**Histone acetyltransferase MOF (mof) in Drosophila melanogaster**

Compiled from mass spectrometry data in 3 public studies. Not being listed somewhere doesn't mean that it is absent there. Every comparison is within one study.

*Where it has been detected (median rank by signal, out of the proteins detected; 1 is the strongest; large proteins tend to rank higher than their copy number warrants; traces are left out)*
- S2R+ cells	no. 1600 of 4200 (1 study)

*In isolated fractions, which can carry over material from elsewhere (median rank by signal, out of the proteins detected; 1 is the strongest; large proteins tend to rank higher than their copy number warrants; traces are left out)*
- L2-4 cells, final pellet	no. 940 of 3300 (1 study)

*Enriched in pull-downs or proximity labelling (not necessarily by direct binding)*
- hangover-FLAG anti-FLAG IP vs untagged control anti-FLAG IP — nuclear extracts of Drosophila S2 cells — 11-fold (n=3)
- hangover-GFP anti-GFP IP vs untagged control anti-GFP IP — nuclear extracts of Drosophila S2 cells — 30-fold (n=3)